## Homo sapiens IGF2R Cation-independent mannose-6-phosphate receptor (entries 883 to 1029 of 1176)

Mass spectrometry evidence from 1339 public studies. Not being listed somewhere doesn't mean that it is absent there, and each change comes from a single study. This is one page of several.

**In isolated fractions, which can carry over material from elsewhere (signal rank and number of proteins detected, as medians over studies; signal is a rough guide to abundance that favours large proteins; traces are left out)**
AC16 cells, extracellular vesicles; no. 590 of 2000 (1 study)
SK-N-AS cells, plasma membrane; no. 870 of 4400 (1 study)
foreskin fibroblasts, nucleus; no. 890 of 4500 (1 study)
urine, extracellular vesicles; no. 700 of 2800 (2 studies, 670 to 740)
liver, microsomes; no. 830 of 3800 (1 study)
vascular smooth muscle cells, extracellular vesicles; no. 830 of 3900 (1 study)
colorectal cancer organoids, culture medium; no. 820 of 3700 (1 study)
apoptotic bodies, extracellular vesicles; no. 660 of 2200 (1 study)
fibroblasts, cytosol; no. 1100 of 6100 (1 study)
NGP cells, plasma membrane; no. 1100 of 5500 (1 study)
NLF cells, plasma membrane; no. 960 of 4300 (1 study)
LS1034 cells, culture medium; no. 1100 of 5700 (1 study)
MDA-MB-231 cells, membranes; no. 960 of 4300 (1 study)
fibroblasts, cytosol (Homo sapiens with Murine respirovirus); no. 1100 of 5900 (1 study)
Kelly cells, plasma membrane; no. 880 of 3400 (1 study)
angular gyrus, sarkosyl-insoluble fraction; no. 1300 of 7500 (1 study)
nasal epithelial cells, mucus; no. 980 of 4000 (1 study)
bronchial epithelial cells, mucus; no. 1000 of 4000 (1 study)
IMR-90 cells, soluble fraction; no. 1500 of 7100 (1 study)
HEK293F cells, cytoplasm; no. 1300 of 5700 (1 study)
HEK293 cells, soluble fraction; no. 1200 of 4300 (1 study)
iPSC-derived cardiac fibroblast matrix, decellularized extracellular matrix; no. 1400 of 5700 (1 study)
foreskin fibroblasts, cytoplasm; no. 1400 of 5900 (1 study)
engineered vascular tissue, ECM-enriched extract (guanidine); no. 1700 of 7800 (1 study)
cerebral cortex, microvessels; no. 1700 of 6100 (1 study)

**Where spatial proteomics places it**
Golgi apparatus, including endosome and lysosome; HCC827 cells, MCF7 cells, NCI-H322 cells, U251 cells

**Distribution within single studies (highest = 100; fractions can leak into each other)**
central nervous system cancer cell lines 100, soft tissue cancer cell lines 68, bone cancer cell lines 66, liver cancer cell lines 64, down to haematopoietic and lymphoid cancer cell lines 27
hCMEC/D3 cells plasma membrane 100, hCMEC/D3 cells crude membranes 82, HBMEC/ciB cells plasma membrane 32, HBMEC/ciB cells crude membranes 29
BT-549 cells 100, SK-BR-3 cells 58, HCC1187 cells 45, HCC1569 cells 43, down to HCC70 cells 25
HCC1419 cells 100, T47D cells 82, MDA-MB-157 cells 72, BT-20 cells 67, down to HCC1143 cells 48
BT-549 cells 100, SUM185PE cells 85, MDA-MB-231 cells 68, MDA-MB-453 cells 49, down to HCC1599 cells 40
foreskin fibroblasts 100, embryoid bodies 66, induced pluripotent stem cells 54
induced pluripotent stem cells 100, HT-29 cells 74, RKO cells 50
ACHN cells 100, A-498 cells 71, Caki-1 cells 58, ECRF24 cells 35, down to Caki-2 cells 9
BV-173 cells cell surface 100, SEM cells cell surface 93, TOM-1 cells cell surface 67, RS4;11 cells cell surface 62, down to BEL-1 cells cell surface 23
THP-1 cells 100, MM6 cells 67, MOLM-13 cells 61, EOL-1 cells 60, down to KG-1 cells 1
SK-MEL-3 cells 100, RPMI-7951 cells 50, SK-MEL-1 cells 43, SH-4 cells 29, down to A375 cells 18
KARPAS-45 cells 100, ALL-SIL cells 81, TALL-104 cells 79, CCRF-HSB-2 cells 77, down to NALM-6 cells 28
SU.86.86 cells 100, KYSE-270 cells 65, COR-L24 cells 60, TT cells 37
iPSC-derived endothelial cells 100, induced pluripotent stem cells 67, HUVEC 23
fractions of trophectoderm stem cells: nanovesicles 100, whole 43, extracellular vesicles 10
Jurkat cells 100, HEK293T cells 42, SK-N-AS cells 37, CAL-33 cells 31
RPE1 cells 100, U2OS cells 77, HCT116 cells 56, HEK293T cells 51
HepG2 cells 100, SNU-387 cells 61, PLC/PRF/5 cells 54, Hep3B cells 46, down to HLE cells 16
SK-MEL-2 cells 100, K562 cells 63, NCI-H2030 cells 54, NCI-H1975 cells 52, down to SK-MEL-147 cells 21
PANC-1 cells 100, MIA PaCa-2 cells 42, AsPC-1 cells 35, SW1990 cells 26, down to HPAC cells 11
HepG2 cells 100, Jurkat cells 83, LNCaP cells 74, GAMG cells 58, down to RKO cells 16
HepG2 cells 100, SNU-387 cells 62, PLC/PRF/5 cells 54, Hep3B cells 46, down to HLE cells 16
NCI-H1975 cells culture medium 100, NCI-H23 cells culture medium 31, NCI-H1437 cells culture medium 29
astrocytes 100, GIN28 cells 63, GIN31 cells 48, GIN8 cells 47
SK-OV-3 cells 100, ES-2 cells 71, JHOC-5 cells 62, A2780 cells 61, down to KURAMOCHI cells 33
NOMO-1 cells 100, K562 cells 86, MOLM-16 cells 22
BT-549 cells 100, MDA-MB-231 cells 46, MCF10A cells 38
fractions of HEK293T cells: REEP5-positive ER membrane vesicles 100, microsomes 70, whole 16
fractions of HEK293T cells: microsomes 100, SEC61b-positive ER membrane vesicles 97, whole 25
fractions of MDA-MB-231 cells: motile vesicles 100, blebbisomes 69, large extracellular vesicles 62, small extracellular vesicles 28

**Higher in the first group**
6 Gy irradiation (48 h) vs untreated, in PBRM1 knockout cells — human 1BR3-hTERT immortalized fibroblasts — 1.3× (n=2)
dBET6-resistant vs parental — human A1847 ovarian cancer cells — 2.8× (n=4)
thalidomide-degrader-resistant vs parental — human A1847 ovarian cancer cells — 2.5× (n=4)
adrenocortical tumour vs normal adrenal tissue — adrenal gland tissue from children — 2× (n=32)
Crohn's disease affected area vs control — ascending colon biopsies from pediatric patients — 2.5× (n=32)
Crohn's disease affected area vs non-affected area — ascending colon biopsies from pediatric patients — 2.8× (n=32)
SARS-CoV-2 infection vs mock — primary human brain astrocytes cultured from healthy cortical tissue — 1.3× (n=3)
HIV-1 and SARS-CoV-2 co-infection vs mock — primary human brain astrocytes cultured from healthy cortical tissue — 1.5× (n=3)
EBV infection (4 days) vs uninfected — primary B cells isolated from human peripheral blood and cultured — 1.3× (n=3)
EBV infection (28 days) vs uninfected — primary B cells isolated from human peripheral blood and cultured — 1.7× (n=3)
ML-792 (SUMOi) vs DMSO, 24 h after induction — chromatin fraction of human BLaER1 cells — 2× (n=3)
ARDS vs healthy control — sorted CD14++CD16- classical blood monocytes of adults — 13× (n=4)
BT-549 triple-negative breast cancer cells vs non-tumorigenic MCF-10A cells — human BT-549 breast cancer cells vs human MCF-10A breast epithelial cells — 2.7× (n=9)
colon tumour vs non-tumour mucosa — extracellular vesicles isolated from the interstitium of human colon tissue — 1.7× (n=10)
colorectal adenocarcinoma vs matched benign colonic mucosa — colorectal adenocarcinoma tissue of colorectal cancer patients vs colonic mucosa of colorectal cancer patients — 2.6× (n=15)
1% O2 vs 20% O2 for 7 days — primary human coronary artery endothelial cells cultured for 7 days — 2.8× (n=5)
wild-type anastellin (30 µM, 24 h) vs untreated — conditioned basal media from primary human coronary artery smooth muscle cells — 2.5× (n=3)
L37AY40A mutant anastellin (30 µM, 24 h) vs untreated — conditioned basal media from primary human coronary artery smooth muscle cells — 3.4× (n=3)
Torin plus ATR inhibitor vs Torin alone — cultured human cells (FamC set) — 1.6× (n=4)
Torin plus ATR inhibitor vs Torin alone — cultured human cells (FamB set) — 1.6× (n=4)
conversion into adipocyte-like cells vs non-converted fibroblasts — normal human dermal fibroblasts cultured in vitro — 1.5× (n=6)
doxycycline-induced EWSR1-FLI1 knockdown vs untreated — human EW-7 Ewing sarcoma cells with doxycycline-inducible EWSR1-FLI1 shRNA — 1.5× (n=3)
NAA35 knockout vs wild type — human HAP1 cells — 2.5× (n=4)
NAA38 knockout vs wild type — human HAP1 cells — 2.7× (n=4)
chloroquine vs untreated, both DDI2 knockout — human Hap1 cells — 1.6× (n=2)
CSC-enriched spheroids in serum-free 3D culture vs adherent parental cells in serum-containing medium — human HCT116 colorectal cancer cells — 1.7× (n=3)
Httex1 72Q vs Httex1 16Q — urea-soluble insoluble fraction of human HEK293 cells transfected with huntingtin exon 1 constructs — 34× (n=3)
Httex1 72Q-GFP vs GFP alone — urea-soluble insoluble fraction of human HEK293 cells transfected with huntingtin exon 1 constructs — 23× (n=3)
14 days on 2D polystyrene vs day 0 — CD34-positive hematopoietic stem cells from mobilized peripheral blood of healthy donors, expanded in vitro — 1.8× (n=4)
14 days on 3D PDMS scaffolds vs day 0 — CD34-positive hematopoietic stem cells from mobilized peripheral blood of healthy donors, expanded in vitro — 2.1× (n=4)
PNPLA3-I148M vs wild-type PNPLA3 — human Hep3B hepatoma cells with endogenous PNPLA3 (HiBiT-tagged) — 1.7× (n=8)
PNPLA3-I148M vs wild-type PNPLA3, both treated with oleic acid for 16 h — human Hep3B hepatoma cells with endogenous PNPLA3 (HiBiT-tagged) — 1.7× (n=8)
day 12 of hepatogenic differentiation vs day 0 undifferentiated — human induced pluripotent stem cells undergoing hepatogenic differentiation — 2.1× (n=4)
serum-free substitute vs fetal bovine serum at seeding, 1 week culture — 3D spheroids of primary human hepatocytes — 2× (n=4)
vaccinia virus infection (18 h) vs mock — human HFFF-TERT fibroblasts, cell-surface glycoprotein enrichment — 3.6× (n=2)
50 µM mitragynine (24 h) vs DMSO vehicle — human HT-29 colorectal adenocarcinoma cells — 2× (n=5)
SARS-CoV infection (24 h) vs mock — human Huh7 hepatoma cells — 1.5× (n=3)
10 mM FAC vs untreated — human Huh7 hepatoma cells — 2× (n=4)
10 mM FAC with copper vs untreated — human Huh7 hepatoma cells — 1.7× (n=4)
induced hepatocytes vs iPSCs, both control — induced hepatocytes differentiated from human iPSCs in culture vs human induced pluripotent stem cells — 2× (n=5)
ATG12 knockout vs wild type — day-12 induced neurons derived from human H9 embryonic stem cells — 1.3× (n=3)
JC polyomavirus infection (day 14) vs mock infection — small extracellular vesicles from the supernatant of human iPSC-derived astrocytes — 2.4× (n=4)
JC polyomavirus infection (day 21) vs mock infection — small extracellular vesicles from the supernatant of human iPSC-derived astrocytes — 3.7× (n=4)
JC polyomavirus infection (day 28) vs mock infection — small extracellular vesicles from the supernatant of human iPSC-derived astrocytes — 2.2× (n=4)
IFNγ plus LPS (48 h) vs untreated — macrophages differentiated from human induced pluripotent stem cells — 2.4× (n=3)
day 5 vs day 3 of doxycycline-induced NGN3 differentiation — human NGN3-inducible iPSC-derived neurons (NGN3m line) differentiated in culture — 1.6× (n=3)
day 11 of differentiation vs day 0 iPSCs — human Ff-I01 iPSCs differentiated into hepatocyte-like cells in 2D culture — 1.7× (n=3)
day 13 of differentiation vs day 0 iPSCs — human Ff-I01 iPSCs differentiated into hepatocyte-like cells in 2D culture — 3.3× (n=3)
day 17 of differentiation vs day 0 iPSCs — human Ff-I01 iPSCs differentiated into hepatocyte-like cells in 2D culture — 3.9× (n=2)
day 21 of differentiation vs day 0 iPSCs — human Ff-I01 iPSCs differentiated into hepatocyte-like cells in 2D culture — 2.4× (n=3)
ATP6V1E1 knockdown vs non-targeting control — lysosomes isolated by Lyso-IP from human K562 CRISPRi cells (total lysosomal extract) — 1.4× (n=3)
TGF-β1 (72 h) vs untreated — culture medium of human kidney PDGFRβ+ mesenchymal cells — 1.3× (n=3)
TGF-β1 (96 h) vs untreated — culture medium of human kidney PDGFRβ+ mesenchymal cells — 1.4× (n=3)
differentiation day 3 (72 h) vs proliferating myoblasts (day -1) — immortalized human KM155C25 skeletal muscle satellite cells — 1.4× (n=3)
differentiation day 4 (96 h) vs proliferating myoblasts (day -1) — immortalized human KM155C25 skeletal muscle satellite cells — 1.5× (n=3)
hepatocellular carcinoma tumor vs adjacent non-tumor tissue — liver tissue from patients with hepatocellular carcinoma — 1.6× (n=124)
severe alcohol-related hepatitis vs healthy liver — RIPA-soluble protein fraction of human liver tissue — 3.2× (n=11)
severe alcohol-related hepatitis vs alcohol-related cirrhosis — RIPA-soluble protein fraction of human liver tissue — 2× (n=12)
LNCaP prostate cancer cells vs benign RWPE-1 cells, both in MEM — human LNCaP prostate cancer cells vs human RWPE-1 benign prostate epithelial cells — 2.6× (n=3)
10 nM R1881 vs ethanol vehicle — human LNCaP cells grown in charcoal-stripped serum medium — 1.9× (n=3)
day 15 of differentiation vs day 0, wild type — human LUHMES cells differentiated towards neurons in culture — 1.7× (n=3)
M1 macrophages vs monocytes — monocyte-derived myeloid cells from healthy human blood donors vs monocytes from healthy human blood donors — 1.6× (n=3)
TGF-β1 (10 days) vs untreated — human MCF10A cells — 1.4× (n=2)
FGF2 (24 h) vs control — human MCF-7 breast cancer cells — 1.6× (n=3)
STARD7 shRNA knockdown vs control shRNA — human MCF7 breast cancer cells — 1.9× (n=3)
Melbourne Medium vs conventional DMEM, both in 2D culture — human MCF-7 breast cancer cells — 1.5× (n=4)
palbociclib (7 days) vs DMSO, in serum-containing medium — human MDA-MB-231 breast cancer cells — 1.6× (n=2)
palbociclib (7 days) vs DMSO, serum-free medium for the last 24 h — human MDA-MB-231 breast cancer cells — 1.5× (n=3)
radioresistant vs parental (radiosensitive) — human MDA-MB-231 triple-negative breast cancer cells — 2.2× (n=3)
PMA (96 h) vs untreated — human MO3.13 oligodendroglial cell line — 1.6× (n=3)
PMA vs untreated — human MO3.13 oligodendroglial cell line — 1.8× (n=3)
interferon gamma (M1 polarisation) vs M-CSF-only control — surface proteins of human monocyte-derived macrophages differentiated in culture from CD14+ blood monocytes — 2× (n=2)
CAF-induced MDSC vs immature dendritic cells — monocyte-derived myeloid cells from healthy human blood donors — 2.2× (n=3)
IFN-γ (48 h) vs no IFN-γ, both with PTP4A1 siRNA — human NCI-H1944 lung adenocarcinoma cells — 1.5× (n=3)
TGF-beta (24 h) vs unstimulated — human NCI-H1975 lung carcinoma cells — 1.7× (n=3)
DOT1L inhibitor plus EZH2 inhibitor vs DMSO — human OCI-Ly18 diffuse large B cell lymphoma cells — 1.5× (n=4)
acinar cell carcinoma vs normal — formalin-fixed paraffin-embedded pancreas tissue from people — 7.5× (n=9)
pancreatoblastoma vs normal — formalin-fixed paraffin-embedded pancreas tissue from people — 12× (n=9)
pancreatic ductal adenocarcinoma vs normal — formalin-fixed paraffin-embedded pancreas tissue from people — 4.2× (n=9)
JWJ-01-306 (5 days) vs DMSO — human pancreatic ductal adenocarcinoma cells — 2.1× (n=3)
sotorasib plus JWJ-01-306 vs sotorasib alone (5 days) — human pancreatic ductal adenocarcinoma cells — 1.7× (n=3)
PC3 prostate cancer cells vs benign RWPE-1 cells, both in MEM — human PC3 prostate cancer cells vs human RWPE-1 benign prostate epithelial cells — 2× (n=3)
doxycycline-induced EWSR1-FLI1 knockdown vs untreated — human POE Ewing sarcoma cells with doxycycline-inducible EWSR1-FLI1 shRNA — 1.5× (n=3)
differentiation for 10 days vs undifferentiated, wild type — human SH-SY5Y neuroblastoma cells — 3.5× (n=3)
FB23-2 (8 µM, 24 h) vs DMSO — patient-derived SU-DIPGXIII diffuse midline glioma cells — 1.8× (n=3)
MZ1-resistant vs parental — human SUM159 breast cancer cells — 1.5× (n=4)
TNF plus cycloheximide (4 h) vs before treatment — culture supernatant of human THP-1 cells — 2.8× (n=4)
PMA-differentiated M0 macrophages vs undifferentiated THP-1 monocytes — PMA-differentiated human THP-1 macrophages vs human THP-1 cells — 2.2× (n=3)
2% DMSO vs N2B27 medium without DMSO — human naive pluripotent stem cells differentiated in 2D culture toward trophectoderm — 2.2×
U266 EVs vs MM.1s EVs — extracellular vesicles from human U266 multiple myeloma cells vs extracellular vesicles from human MM.1s multiple myeloma cells — 4.4× (n=3)
TNF plus Smac mimetic plus IDN-6556 (3 h) vs untreated — culture supernatant of human U937 cells — 16× (n=4)